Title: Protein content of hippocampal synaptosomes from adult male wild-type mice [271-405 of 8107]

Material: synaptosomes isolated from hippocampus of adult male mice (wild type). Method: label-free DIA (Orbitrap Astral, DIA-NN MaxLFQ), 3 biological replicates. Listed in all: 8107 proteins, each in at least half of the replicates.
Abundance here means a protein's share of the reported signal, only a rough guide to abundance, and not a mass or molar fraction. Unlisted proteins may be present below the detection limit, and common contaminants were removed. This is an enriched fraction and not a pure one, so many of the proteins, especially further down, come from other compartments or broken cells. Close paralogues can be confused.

{"Gene": "Nipsnap1", "Accession": "O55125", "Protein": "Protein NipSnap homolog 1", "Share (ppm)": 620}
{"Gene": "Vcp", "Accession": "Q01853", "Protein": "Transitional endoplasmic reticulum ATPase", "Share (ppm)": 620}
{"Gene": "Calm1/Calm2/Calm3", "Accession": "P0DP26", "Protein": "Calmodulin-1", "Share (ppm)": 620}
{"Gene": "Cadm2", "Accession": "Q8BLQ9", "Protein": "Cell adhesion molecule 2", "Share (ppm)": 620}
{"Gene": "Rab1a", "Accession": "P62821", "Protein": "Ras-related protein Rab-1A", "Share (ppm)": 610}
{"Gene": "Sirt2", "Accession": "Q8VDQ8", "Protein": "NAD-dependent protein deacetylase sirtuin-2", "Share (ppm)": 610}
{"Gene": "Prkcb", "Accession": "P68404", "Protein": "Protein kinase C beta type", "Share (ppm)": 610}
{"Gene": "Gnai1", "Accession": "B2RSH2", "Protein": "Guanine nucleotide-binding protein G(i) subunit alpha-1", "Share (ppm)": 610}
{"Gene": "Tufm", "Accession": "Q8BFR5", "Protein": "Elongation factor Tu, mitochondrial", "Share (ppm)": 610}
{"Gene": "Cox5b", "Accession": "P19536", "Protein": "Cytochrome c oxidase subunit 5B, mitochondrial", "Share (ppm)": 600}
{"Gene": "Atp6v1h", "Accession": "Q8BVE3", "Protein": "V-type proton ATPase subunit H", "Share (ppm)": 600}
{"Gene": "Prnp", "Accession": "P04925", "Protein": "Major prion protein", "Share (ppm)": 600}
{"Gene": "Calr", "Accession": "P14211", "Protein": "Calreticulin", "Share (ppm)": 590}
{"Gene": "Nckap1", "Accession": "P28660", "Protein": "Nck-associated protein 1", "Share (ppm)": 590}
{"Gene": "Arpc4", "Accession": "P59999", "Protein": "Actin-related protein 2/3 complex subunit 4", "Share (ppm)": 590}
{"Gene": "Cisd1", "Accession": "Q91WS0", "Protein": "CDGSH iron-sulfur domain-containing protein 1", "Share (ppm)": 590}
{"Gene": "Immt", "Accession": "Q8CAQ8", "Protein": "MICOS complex subunit Mic60", "Share (ppm)": 590}
{"Gene": "Add1", "Accession": "Q9QYC0", "Protein": "Alpha-adducin", "Share (ppm)": 590}
{"Gene": "Cap1", "Accession": "P40124", "Protein": "Adenylyl cyclase-associated protein 1", "Share (ppm)": 590}
{"Gene": "Dlg4", "Accession": "Q62108", "Protein": "Disks large homolog 4", "Share (ppm)": 580}
{"Gene": "Rab5c", "Accession": "P35278", "Protein": "Ras-related protein Rab-5C", "Share (ppm)": 580}
{"Gene": "Ndufa6", "Accession": "Q9CQZ5", "Protein": "NADH dehydrogenase [ubiquinone] 1 alpha subcomplex subunit 6", "Share (ppm)": 580}
{"Gene": "Hspa9", "Accession": "P38647", "Protein": "Stress-70 protein, mitochondrial", "Share (ppm)": 570}
{"Gene": "Negr1", "Accession": "Q80Z24", "Protein": "Neuronal growth regulator 1", "Share (ppm)": 560}
{"Gene": "Slc3a2", "Accession": "P10852", "Protein": "Amino acid transporter heavy chain SLC3A2", "Share (ppm)": 560}
{"Gene": "Aqp4", "Accession": "P55088", "Protein": "Aquaporin-4", "Share (ppm)": 560}
{"Gene": "Cox6b1", "Accession": "P56391", "Protein": "Cytochrome c oxidase subunit 6B1", "Share (ppm)": 560}
{"Gene": "Arpc2", "Accession": "Q9CVB6", "Protein": "Actin-related protein 2/3 complex subunit 2", "Share (ppm)": 560}
{"Gene": "Gna11", "Accession": "P21278", "Protein": "Guanine nucleotide-binding protein subunit alpha-11", "Share (ppm)": 550}
{"Gene": "Dnm2", "Accession": "P39054", "Protein": "Dynamin-2", "Share (ppm)": 550}
{"Gene": "Ina", "Accession": "P46660", "Protein": "Alpha-internexin", "Share (ppm)": 550}
{"Gene": "Gnaq", "Accession": "P21279", "Protein": "Guanine nucleotide-binding protein G(q) subunit alpha", "Share (ppm)": 550}
{"Gene": "Map1lc3a", "Accession": "Q91VR7", "Protein": "Microtubule-associated protein 1 light chain 3 alpha", "Share (ppm)": 550}
{"Gene": "Glg1", "Accession": "Q61543", "Protein": "Golgi apparatus protein 1", "Share (ppm)": 550}
{"Gene": "Ndufb10", "Accession": "Q9DCS9", "Protein": "NADH dehydrogenase [ubiquinone] 1 beta subcomplex subunit 10", "Share (ppm)": 550}
{"Gene": "Prdx1", "Accession": "P35700", "Protein": "Peroxiredoxin-1", "Share (ppm)": 550}
{"Gene": "Pfkp", "Accession": "Q9WUA3", "Protein": "ATP-dependent 6-phosphofructokinase, platelet type", "Share (ppm)": 540}
{"Gene": "Gria1", "Accession": "P23818", "Protein": "Glutamate receptor 1", "Share (ppm)": 540}
{"Gene": "Gnb2", "Accession": "P62880", "Protein": "Guanine nucleotide-binding protein G(I)/G(S)/G(T) subunit beta-2", "Share (ppm)": 540}
{"Gene": "Mtco1", "Accession": "P00397", "Protein": "Cytochrome c oxidase subunit 1", "Share (ppm)": 530}
{"Gene": "Hspa4", "Accession": "Q61316", "Protein": "Heat shock 70 kDa protein 4", "Share (ppm)": 530}
{"Gene": "Atp6v1c1", "Accession": "Q9Z1G3", "Protein": "V-type proton ATPase subunit C 1", "Share (ppm)": 530}
{"Gene": "Rtn4", "Accession": "Q99P72", "Protein": "Reticulon-4", "Share (ppm)": 530}
{"Gene": "Rab14", "Accession": "Q91V41", "Protein": "Ras-related protein Rab-14", "Share (ppm)": 530}
{"Gene": "Arpc1a", "Accession": "Q9R0Q6", "Protein": "Actin-related protein 2/3 complex subunit 1A", "Share (ppm)": 530}
{"Gene": "Uqcr10", "Accession": "Q8R1I1", "Protein": "Cytochrome b-c1 complex subunit 9", "Share (ppm)": 520}
{"Gene": "Actn4", "Accession": "P57780", "Protein": "Alpha-actinin-4", "Share (ppm)": 520}
{"Gene": "Cyb5b", "Accession": "Q9CQX2", "Protein": "Cytochrome b5 type B", "Share (ppm)": 520}
{"Gene": "Slc25a23", "Accession": "Q6GQS1", "Protein": "Mitochondrial adenyl nucleotide antiporter SLC25A23", "Share (ppm)": 520}
{"Gene": "Ntm", "Accession": "Q99PJ0", "Protein": "Neurotrimin", "Share (ppm)": 520}
{"Gene": "Ndufv2", "Accession": "Q9D6J6", "Protein": "NADH dehydrogenase [ubiquinone] flavoprotein 2, mitochondrial", "Share (ppm)": 520}
{"Gene": "Bdh1", "Accession": "Q80XN0", "Protein": "D-beta-hydroxybutyrate dehydrogenase, mitochondrial", "Share (ppm)": 520}
{"Gene": "Ndufa13", "Accession": "Q9ERS2", "Protein": "NADH dehydrogenase [ubiquinone] 1 alpha subcomplex subunit 13", "Share (ppm)": 520}
{"Gene": "Pfn1", "Accession": "P62962", "Protein": "Profilin-1", "Share (ppm)": 510}
{"Gene": "Map6", "Accession": "Q7TSJ2", "Protein": "Microtubule-associated protein 6", "Share (ppm)": 510}
{"Gene": "Hspa12a", "Accession": "Q8K0U4", "Protein": "Heat shock 70 kDa protein 12A", "Share (ppm)": 510}
{"Gene": "Eno3", "Accession": "P21550", "Protein": "Beta-enolase", "Share (ppm)": 510}
{"Gene": "Gap43", "Accession": "P06837", "Protein": "Neuromodulin", "Share (ppm)": 510}
{"Gene": "Atp2a2", "Accession": "O55143", "Protein": "Sarcoplasmic/endoplasmic reticulum calcium ATPase 2", "Share (ppm)": 500}
{"Gene": "Aldh5a1", "Accession": "Q8BWF0", "Protein": "Succinate-semialdehyde dehydrogenase, mitochondrial", "Share (ppm)": 500}
{"Gene": "Ndufb4", "Accession": "Q9CQC7", "Protein": "NADH dehydrogenase [ubiquinone] 1 beta subcomplex subunit 4", "Share (ppm)": 500}
{"Gene": "Uba1", "Accession": "Q02053", "Protein": "Ubiquitin-like modifier-activating enzyme 1", "Share (ppm)": 500}
{"Gene": "C1qbp", "Accession": "O35658", "Protein": "Complement component 1 Q subcomponent-binding protein, mitochondrial", "Share (ppm)": 490}
{"Gene": "Tomm70", "Accession": "Q9CZW5", "Protein": "Mitochondrial import receptor subunit TOM70", "Share (ppm)": 490}
{"Gene": "Omg", "Accession": "Q63912", "Protein": "Oligodendrocyte-myelin glycoprotein", "Share (ppm)": 490}
{"Gene": "Amph", "Accession": "Q7TQF7", "Protein": "Amphiphysin", "Share (ppm)": 490}
{"Gene": "Ptprz1", "Accession": "B9EKR1", "Protein": "Receptor-type tyrosine-protein phosphatase zeta", "Share (ppm)": 490}
{"Gene": "Ndufb11", "Accession": "O09111", "Protein": "NADH dehydrogenase [ubiquinone] 1 beta subcomplex subunit 11, mitochondrial", "Share (ppm)": 480}
{"Gene": "Tkt", "Accession": "P40142", "Protein": "Transketolase", "Share (ppm)": 480}
{"Gene": "Cd47", "Accession": "Q61735", "Protein": "Leukocyte surface antigen CD47", "Share (ppm)": 470}
{"Gene": "Slc6a11", "Accession": "P31650", "Protein": "Sodium- and chloride-dependent GABA transporter 3", "Share (ppm)": 470}
{"Gene": "Exoc5", "Accession": "Q3TPX4", "Protein": "Exocyst complex component 5", "Share (ppm)": 470}
{"Gene": "Ppp2ca", "Accession": "P63330", "Protein": "Serine/threonine-protein phosphatase 2A catalytic subunit alpha isoform", "Share (ppm)": 470}
{"Gene": "Hba", "Accession": "P01942", "Protein": "Hemoglobin subunit alpha", "Share (ppm)": 470}
{"Gene": "Sepsecs", "Accession": "Q6P6M7", "Protein": "O-phosphoseryl-tRNA(Sec) selenium transferase", "Share (ppm)": 470}
{"Gene": "Dbn1", "Accession": "Q9QXS6", "Protein": "Drebrin", "Share (ppm)": 470}
{"Gene": "Ly6h", "Accession": "Q9WUC3", "Protein": "Lymphocyte antigen 6H", "Share (ppm)": 470}
{"Gene": "Canx", "Accession": "P35564", "Protein": "Calnexin", "Share (ppm)": 460}
{"Gene": "Hectd4", "Accession": "Hectd4", "Protein": "", "Share (ppm)": 460}
{"Gene": "Pdia3", "Accession": "P27773", "Protein": "Protein disulfide-isomerase A3", "Share (ppm)": 460}
{"Gene": "Cnrip1", "Accession": "Q5M8N0", "Protein": "CB1 cannabinoid receptor-interacting protein 1", "Share (ppm)": 460}
{"Gene": "Sdhb", "Accession": "Q9CQA3", "Protein": "Succinate dehydrogenase [ubiquinone] iron-sulfur subunit, mitochondrial", "Share (ppm)": 450}
{"Gene": "Atp5mj", "Accession": "P56379", "Protein": "ATP synthase F(0) complex subunit j, mitochondrial", "Share (ppm)": 450}
{"Gene": "Nipsnap2", "Accession": "O55126", "Protein": "Protein NipSnap homolog 2", "Share (ppm)": 450}
{"Gene": "Hpcal4", "Accession": "Q8BGZ1", "Protein": "Hippocalcin-like protein 4", "Share (ppm)": 450}
{"Gene": "Gng2", "Accession": "P63213", "Protein": "Guanine nucleotide-binding protein G(I)/G(S)/G(O) subunit gamma-2", "Share (ppm)": 450}
{"Gene": "Gnai2", "Accession": "P08752", "Protein": "Guanine nucleotide-binding protein G(i) subunit alpha-2", "Share (ppm)": 450}
{"Gene": "Gria2", "Accession": "P23819", "Protein": "Glutamate receptor 2", "Share (ppm)": 450}
{"Gene": "Ndufb3", "Accession": "Q9CQZ6", "Protein": "NADH dehydrogenase [ubiquinone] 1 beta subcomplex subunit 3", "Share (ppm)": 440}
{"Gene": "Ap2s1", "Accession": "P62743", "Protein": "AP-2 complex subunit sigma", "Share (ppm)": 440}
{"Gene": "Kras", "Accession": "P32883", "Protein": "GTPase KRas", "Share (ppm)": 440}
{"Gene": "Ndufa12", "Accession": "Q7TMF3", "Protein": "NADH dehydrogenase [ubiquinone] 1 alpha subcomplex subunit 12", "Share (ppm)": 440}
{"Gene": "Dpp6", "Accession": "Q9Z218", "Protein": "A-type potassium channel modulatory protein DPP6", "Share (ppm)": 440}
{"Gene": "Coro1a", "Accession": "O89053", "Protein": "Coronin-1A", "Share (ppm)": 440}
{"Gene": "Mif", "Accession": "P34884", "Protein": "Macrophage migration inhibitory factor", "Share (ppm)": 440}
{"Gene": "Ppp3r1", "Accession": "Q63810", "Protein": "Calcineurin subunit B type 1", "Share (ppm)": 430}
{"Gene": "Atp6ap1", "Accession": "Q9R1Q9", "Protein": "V-type proton ATPase subunit S1", "Share (ppm)": 430}
{"Gene": "Ube2v2", "Accession": "Q9D2M8", "Protein": "Ubiquitin-conjugating enzyme E2 variant 2", "Share (ppm)": 430}
{"Gene": "Park7", "Accession": "Q99LX0", "Protein": "Parkinson disease protein 7 homolog", "Share (ppm)": 430}
{"Gene": "Arpc3", "Accession": "Q9JM76", "Protein": "Actin-related protein 2/3 complex subunit 3", "Share (ppm)": 430}
{"Gene": "Mag", "Accession": "P20917", "Protein": "Myelin-associated glycoprotein", "Share (ppm)": 430}
{"Gene": "Arl8a", "Accession": "Q8VEH3", "Protein": "ADP-ribosylation factor-like protein 8A", "Share (ppm)": 420}
{"Gene": "Tagln3", "Accession": "Q9R1Q8", "Protein": "Transgelin-3", "Share (ppm)": 420}
{"Gene": "Prkaca", "Accession": "P05132", "Protein": "cAMP-dependent protein kinase catalytic subunit alpha", "Share (ppm)": 420}
{"Gene": "Agk", "Accession": "Q9ESW4", "Protein": "Acylglycerol kinase, mitochondrial", "Share (ppm)": 420}
{"Gene": "Sncb", "Accession": "Q91ZZ3", "Protein": "Beta-synuclein", "Share (ppm)": 420}
{"Gene": "Pi4ka", "Accession": "E9Q3L2", "Protein": "Phosphatidylinositol 4-kinase alpha", "Share (ppm)": 420}
{"Gene": "Acot7", "Accession": "Q91V12", "Protein": "Cytosolic acyl coenzyme A thioester hydrolase", "Share (ppm)": 420}
{"Gene": "Tspan7", "Accession": "Q62283", "Protein": "Tetraspanin-7", "Share (ppm)": 420}
{"Gene": "Hba-a1", "Accession": "Hba-a1", "Protein": "", "Share (ppm)": 410}
{"Gene": "Map2", "Accession": "P20357", "Protein": "Microtubule-associated protein 2", "Share (ppm)": 410}
{"Gene": "Cox7b", "Accession": "P56393", "Protein": "Cytochrome c oxidase subunit 7B, mitochondrial", "Share (ppm)": 410}
{"Gene": "Rab7a", "Accession": "P51150", "Protein": "Ras-related protein Rab-7a", "Share (ppm)": 410}
{"Gene": "Bcan", "Accession": "Q61361", "Protein": "Brevican core protein", "Share (ppm)": 410}
{"Gene": "Slc8a1", "Accession": "P70414", "Protein": "Sodium/calcium exchanger 1", "Share (ppm)": 410}
{"Gene": "Rab12", "Accession": "P35283", "Protein": "Ras-related protein Rab-12", "Share (ppm)": 410}
{"Gene": "Anxa6", "Accession": "P14824", "Protein": "Annexin A6", "Share (ppm)": 410}
{"Gene": "Bsg", "Accession": "P18572", "Protein": "Basigin", "Share (ppm)": 410}
{"Gene": "Acot13", "Accession": "Q9CQR4", "Protein": "Acyl-coenzyme A thioesterase 13", "Share (ppm)": 410}
{"Gene": "Atp5mk", "Accession": "Q78IK2", "Protein": "ATP synthase F(0) complex subunit k, mitochondrial", "Share (ppm)": 400}
{"Gene": "Ncald", "Accession": "Q91X97", "Protein": "Neurocalcin-delta", "Share (ppm)": 400}
{"Gene": "Rab6a", "Accession": "P35279", "Protein": "Ras-related protein Rab-6A", "Share (ppm)": 400}
{"Gene": "Sfxn5", "Accession": "Q925N0", "Protein": "Sideroflexin-5", "Share (ppm)": 400}
{"Gene": "Mpc2", "Accession": "Q9D023", "Protein": "Mitochondrial pyruvate carrier 2", "Share (ppm)": 400}
{"Gene": "Hadha", "Accession": "Q8BMS1", "Protein": "Trifunctional enzyme subunit alpha, mitochondrial", "Share (ppm)": 400}
{"Gene": "Akr1a1", "Accession": "Q9JII6", "Protein": "Aldo-keto reductase family 1 member A1", "Share (ppm)": 400}
{"Gene": "Cyfip2", "Accession": "Q5SQX6", "Protein": "Cytoplasmic FMR1-interacting protein 2", "Share (ppm)": 400}
{"Gene": "Mal2", "Accession": "Q8BI08", "Protein": "Protein MAL2", "Share (ppm)": 400}
{"Gene": "Slc2a3", "Accession": "P32037", "Protein": "Solute carrier family 2, facilitated glucose transporter member 3", "Share (ppm)": 390}
{"Gene": "Srcin1", "Accession": "Q9QWI6", "Protein": "SRC kinase signaling inhibitor 1", "Share (ppm)": 390}
{"Gene": "Ube2n", "Accession": "P61089", "Protein": "Ubiquitin-conjugating enzyme E2 N", "Share (ppm)": 390}
{"Gene": "Pfkl", "Accession": "P12382", "Protein": "ATP-dependent 6-phosphofructokinase, liver type", "Share (ppm)": 390}
{"Gene": "Dlg2", "Accession": "Q91XM9", "Protein": "Disks large homolog 2", "Share (ppm)": 390}
{"Gene": "Rab11b", "Accession": "P46638", "Protein": "Ras-related protein Rab-11B", "Share (ppm)": 390}
{"Gene": "Calb2", "Accession": "Q08331", "Protein": "Calretinin", "Share (ppm)": 390}